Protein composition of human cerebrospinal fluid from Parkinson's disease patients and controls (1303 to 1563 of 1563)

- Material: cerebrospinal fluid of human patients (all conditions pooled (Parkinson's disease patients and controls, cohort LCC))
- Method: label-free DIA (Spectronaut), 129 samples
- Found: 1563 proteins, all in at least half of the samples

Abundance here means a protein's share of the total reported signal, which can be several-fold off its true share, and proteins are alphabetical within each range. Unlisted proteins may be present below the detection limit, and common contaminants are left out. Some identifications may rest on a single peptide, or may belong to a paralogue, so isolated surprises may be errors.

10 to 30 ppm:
- AARS1 Alanine--tRNA ligase, cytoplasmic
- ACO1 Cytoplasmic aconitate hydratase
- ACP1 Low molecular weight phosphotyrosine protein phosphatase
- ACP6 Lysophosphatidic acid phosphatase type 6
- ACVR1B Activin receptor type-1B
- ADAMTS1 A disintegrin and metalloproteinase with thrombospondin motifs 1
- ADAMTS16 A disintegrin and metalloproteinase with thrombospondin motifs 16
- ADAMTSL3 ADAMTS-like protein 3
- ADAMTSL4 ADAMTS-like protein 4
- ADGRL2 Adhesion G protein-coupled receptor L2
- ADH1B All-trans-retinol dehydrogenase [NAD(+)] ADH1B
- AGRP Agouti-related protein
- AHNAK Neuroblast differentiation-associated protein AHNAK
- AIF1 Allograft inflammatory factor 1
- AK1 Adenylate kinase isoenzyme 1
- AKR1B1 Aldo-keto reductase family 1 member B1
- ALDH1A1 Aldehyde dehydrogenase 1A1
- ALPL Alkaline phosphatase, tissue-nonspecific isozyme
- AMY1A Alpha-amylase 1
- ANGPTL1 Angiopoietin-related protein 1
- ANXA2 Annexin A2
- AOC3 Amine oxidase [copper-containing] 3
- APOC4 Apolipoprotein C-IV
- APOF Apolipoprotein F
- ARHGDIA Rho GDP-dissociation inhibitor 1
- ARHGDIB Rho GDP-dissociation inhibitor 2
- ASGR2 Asialoglycoprotein receptor 2
- ASPH Aspartyl/asparaginyl beta-hydroxylase
- ASTN1 Astrotactin-1
- B3GAT3 Galactosylgalactosylxylosylprotein 3-beta-glucuronosyltransferase 3
- B3GNT7 UDP-GlcNAc:betaGal beta-1,3-N-acetylglucosaminyltransferase 7
- B4GALNT4 N-acetyl-beta-glucosaminyl-glycoprotein 4-beta-N-acetylgalactosaminyltransferase 1
- BLVRB Flavin reductase (NADPH)
- BMP5 Bone morphogenetic protein 5
- BRINP1 BMP/retinoic acid-inducible neural-specific protein 1
- BST2 Bone marrow stromal antigen 2
- C1GALT1 Glycoprotein-N-acetylgalactosamine 3-beta-galactosyltransferase 1
- C1GALT1C1 C1GALT1-specific chaperone 1
- C6orf120 UPF0669 protein C6orf120
- CA14 Carbonic anhydrase 14
- CA3 Carbonic anhydrase 3
- CALB2 Calretinin
- CAP2 Adenylyl cyclase-associated protein 2
- CASP8 Caspase-8
- CAT Catalase
- CD276 CD276 antigen
- CDH23 Cadherin-23
- CDH7 Cadherin-7
- CETP Cholesteryl ester transfer protein
- CHIT1 Chitotriosidase-1
- CHSY3 Chondroitin sulfate synthase 3
- CILP Cartilage intermediate layer protein 1
- CKM Creatine kinase M-type
- CMPK1 UMP-CMP kinase
- CNTN5 Contactin-5
- COL28A1 Collagen alpha-1(XXVIII) chain
- CPA4 Carboxypeptidase A4
- CPAMD8 C3 and PZP-like alpha-2-macroglobulin domain-containing protein 8
- CPB1 Carboxypeptidase B
- CPXM1 Probable carboxypeptidase X1
- CPZ Carboxypeptidase Z
- CRYAB Alpha-crystallin B chain
- CYRIB CYFIP-related Rac1 interactor B
- DBH Dopamine beta-hydroxylase
- DCBLD2 Discoidin, CUB and LCCL domain-containing protein 2
- DDRGK1 DDRGK domain-containing protein 1
- DLST Dihydrolipoyllysine-residue succinyltransferase component of 2-oxoglutarate dehydrogenase complex, mitochondrial
- EDIL3 EGF-like repeat and discoidin I-like domain-containing protein 3
- EEF1A1/EEF1A1P5 Elongation factor 1-alpha 1
- EGFLAM Pikachurin
- ELFN2 Protein phosphatase 1 regulatory subunit 29
- ELN Elastin
- ERAP2 Endoplasmic reticulum aminopeptidase 2
- ERBB3 Receptor tyrosine-protein kinase erbB-3
- ERBB4 Receptor tyrosine-protein kinase erbB-4
- ERP44 Endoplasmic reticulum resident protein 44
- EXT2 Exostosin-2
- FAM20A Pseudokinase FAM20A
- FAM234A Protein FAM234A
- FAM234B Protein FAM234B
- FAT1 Protocadherin Fat 1
- FDPS Farnesyl pyrophosphate synthase
- FHAD1 Forkhead-associated domain-containing protein 1
- FIBIN Fin bud initiation factor homolog
- FLNB Filamin-B
- FREM2 FRAS1-related extracellular matrix protein 2
- FUT8 Alpha-(1,6)-fucosyltransferase
- GALC Galactocerebrosidase
- GALNT11 Polypeptide N-acetylgalactosaminyltransferase 11
- GALNT17 Polypeptide N-acetylgalactosaminyltransferase 17
- GALNT5 Polypeptide N-acetylgalactosaminyltransferase 5
- GLOD4 Glyoxalase domain-containing protein 4
- GLTP Glycolipid transfer protein
- GNA14/GNA11/GNAQ Guanine nucleotide-binding protein subunit alpha-14
- GPC6 Glypican-6
- GPM6A Neuronal membrane glycoprotein M6-a
- GPNMB Transmembrane glycoprotein NMB
- GRIA2 Glutamate receptor 2
- GRP Gastrin-releasing peptide
- GSTM2 Glutathione S-transferase Mu 2
- GSTT1 Glutathione S-transferase theta-1
- GXYLT1 Glucoside xylosyltransferase 1
- H6PD GDH/6PGL endoplasmic bifunctional protein
- HAPLN1 Hyaluronan and proteoglycan link protein 1
- HAPLN2 Hyaluronan and proteoglycan link protein 2
- HBD Hemoglobin subunit delta
- HEPH Hephaestin
- HIBADH 3-hydroxyisobutyrate dehydrogenase, mitochondrial
- HK1 Hexokinase-1
- HMCN1 Hemicentin-1
- HNRNPD Heterogeneous nuclear ribonucleoprotein D0
- HPCAL1 Hippocalcin-like protein 1
- HSP90AA1 Heat shock protein HSP 90-alpha
- HSPA9 Stress-70 protein, mitochondrial
- HSPB1 Heat shock protein beta-1
- IGHV1-3 Immunoglobulin heavy variable 1-3
- IGHV3-43D Immunoglobulin heavy variable 3-43D
- IGKV2-40/IGKV2D-40 Immunoglobulin kappa variable 2-40
- ISLR2 Immunoglobulin superfamily containing leucine-rich repeat protein 2
- ITGB2 Integrin beta-2
- ITM2A Integral membrane protein 2A
- JPT1 Jupiter microtubule associated homolog 1
- KREMEN1 Kremen protein 1
- LAMP5 Lysosome-associated membrane glycoprotein 5
- LCN2 Neutrophil gelatinase-associated lipocalin
- LGI1 Leucine-rich glioma-inactivated protein 1
- LHPP Phospholysine phosphohistidine inorganic pyrophosphate phosphatase
- LIFR Leukemia inhibitory factor receptor
- LILRB4 Leukocyte immunoglobulin-like receptor subfamily B member 4
- LNPEP Leucyl-cystinyl aminopeptidase
- LOXL1 Lysyl oxidase homolog 1
- LOXL3 Lysyl oxidase homolog 3
- LPL Lipoprotein lipase
- LRIG1 Leucine-rich repeats and immunoglobulin-like domains protein 1
- LRIG2 Leucine-rich repeats and immunoglobulin-like domains protein 2
- LRP1B Low-density lipoprotein receptor-related protein 1B
- LRP2 Low-density lipoprotein receptor-related protein 2
- LRP8 Low-density lipoprotein receptor-related protein 8
- LRTM1 Leucine-rich repeat and transmembrane domain-containing protein 1
- LRTM2 Leucine-rich repeat and transmembrane domain-containing protein 2
- MAMDC2 MAM domain-containing protein 2
- MANEA Glycoprotein endo-alpha-1,2-mannosidase
- MANF Mesencephalic astrocyte-derived neurotrophic factor
- MAPT Microtubule-associated protein tau
- MBL2 Mannose-binding protein C
- ME1 NADP-dependent malic enzyme
- MET Hepatocyte growth factor receptor
- MGAT3 Beta-1,4-mannosyl-glycoprotein 4-beta-N-acetylglucosaminyltransferase
- MGAT4A Alpha-1,3-mannosyl-glycoprotein 4-beta-N-acetylglucosaminyltransferase A
- MGRN1 E3 ubiquitin-protein ligase MGRN1
- MMRN1 Multimerin-1
- MOXD1 DBH-like monooxygenase protein 1
- MPZL1 Myelin protein zero-like protein 1
- MXRA7 Matrix-remodeling-associated protein 7
- MYH9 Myosin-9
- MYL6 Myosin light polypeptide 6
- NAGA Alpha-N-acetylgalactosaminidase
- NDRG1 Protein NDRG1
- NDST1 Bifunctional heparan sulfate N-deacetylase/N-sulfotransferase 1
- NIF3L1 NIF3-like protein 1
- NKPD1 NTPase KAP family P-loop domain-containing protein 1
- NLGN3 Neuroligin-3
- NME2 Nucleoside diphosphate kinase B
- NOMO3/NOMO1/NOMO2 BOS complex subunit NOMO3
- NQO2 Ribosyldihydronicotinamide dehydrogenase [quinone]
- NT5E 5'-nucleotidase
- NTRK1 High affinity nerve growth factor receptor
- NXPH2 Neurexophilin-2
- OLFML1 Olfactomedin-like protein 1
- OSMR Oncostatin-M-specific receptor subunit beta
- OTUB1 Ubiquitin thioesterase OTUB1
- PCDH12 Protocadherin-12
- PCDH19 Protocadherin-19
- PCDHA10 Protocadherin alpha-10
- PCDHGB7/PCDHGB6 Protocadherin gamma-B7
- PCOLCE2 Procollagen C-endopeptidase enhancer 2
- PCSK7 Proprotein convertase subtilisin/kexin type 7
- PCYOX1 Prenylcysteine oxidase 1
- PDCD6 Programmed cell death protein 6
- PDGFD Platelet-derived growth factor D
- PDGFRA Platelet-derived growth factor receptor alpha
- PFN2 Profilin-2
- PGA4/PGA3/PGA5 Pepsin A-4
- PGAM2 Phosphoglycerate mutase 2
- PIGR Polymeric immunoglobulin receptor
- PKD1 Polycystin-1
- PLA1A Phospholipase A1 member A
- PLA2G7 Platelet-activating factor acetylhydrolase
- PLS3 Plastin-3
- PLXNA2 Plexin-A2
- POFUT2 GDP-fucose protein O-fucosyltransferase 2
- POMC Pro-opiomelanocortin
- PON2 Serum paraoxonase/arylesterase 2
- PON3 Serum paraoxonase/lactonase 3
- POSTN Periostin
- PRDX3 Thioredoxin-dependent peroxide reductase, mitochondrial
- PRDX4 Peroxiredoxin-4
- PRDX5 Peroxiredoxin-5, mitochondrial
- PREP Prolyl endopeptidase
- PRH1 Salivary acidic proline-rich phosphoprotein 1/2
- PRKAR1A cAMP-dependent protein kinase type I-alpha regulatory subunit
- PRL Prolactin
- PSMA6 Proteasome subunit alpha type-6
- PSMA7 Proteasome subunit alpha type-7
- PTMA Prothymosin alpha
- PTPRB Receptor-type tyrosine-protein phosphatase beta
- PTPRC Receptor-type tyrosine-protein phosphatase C
- PTPRU Receptor-type tyrosine-protein phosphatase U
- PXDN Peroxidasin homolog
- PYCARD Apoptosis-associated speck-like protein containing a CARD
- RAN GTP-binding nuclear protein Ran
- RIDA 2-iminobutanoate/2-iminopropanoate deaminase
- RNF11 RING finger protein 11
- RNH1 Ribonuclease inhibitor
- S100A13 Protein S100-A13
- S100A8 Protein S100-A8
- S100A9 Protein S100-A9
- SCUBE2 Signal peptide, CUB and EGF-like domain-containing protein 2
- SDK1 Protein sidekick-1
- SDK2 Protein sidekick-2
- SEMA3A Semaphorin-3A
- SEMA4A Semaphorin-4A
- SEMA4D Semaphorin-4D
- SERPINE1 Plasminogen activator inhibitor 1
- SF3A1 Splicing factor 3A subunit 1
- SFRP1 Secreted frizzled-related protein 1
- SGSH N-sulphoglucosamine sulphohydrolase
- SHH Sonic hedgehog protein
- SLC12A2 Solute carrier family 12 member 2
- SLC1A2 Excitatory amino acid transporter 2
- SLC39A12 Zinc transporter ZIP12
- SLITRK6 SLIT and NTRK-like protein 6
- SMOC2 SPARC-related modular calcium-binding protein 2
- SNCB Beta-synuclein
- SPESP1 Sperm equatorial segment protein 1
- SQSTM1 Sequestosome-1
- ST3GAL1 CMP-N-acetylneuraminate-beta-galactosamide-alpha-2,3-sialyltransferase 1
- ST6GAL1 Beta-galactoside alpha-2,6-sialyltransferase 1
- ST6GALNAC2 Alpha-N-acetylgalactosaminide alpha-2,6-sialyltransferase 2
- ST6GALNAC5 Alpha-N-acetylgalactosaminide alpha-2,6-sialyltransferase 5
- ST8SIA4 CMP-N-acetylneuraminate-poly-alpha-2,8-sialyltransferase
- STX12 Syntaxin-12
- STX1B Syntaxin-1B
- SYT2 Synaptotagmin-2
- SYT7 Synaptotagmin-7
- TARS1 Threonine--tRNA ligase 1, cytoplasmic
- TENM1 Teneurin-1
- TKT Transketolase
- TMED9 Transmembrane emp24 domain-containing protein 9
- TNC Tenascin
- TOR1AIP1 Torsin-1A-interacting protein 1
- TRH Pro-thyrotropin-releasing hormone
- TSKU Tsukushi
- TUBB Tubulin beta chain
- TXNDC16 Thioredoxin domain-containing protein 16
- TXNDC5 Thioredoxin domain-containing protein 5
- UBQLN2 Ubiquilin-2
- VWA7 von Willebrand factor A domain-containing protein 7
- WARS1 Tryptophan--tRNA ligase, cytoplasmic
- WIF1 Wnt inhibitory factor 1

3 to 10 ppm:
- UGGT1 UDP-glucose:glycoprotein glucosyltransferase 1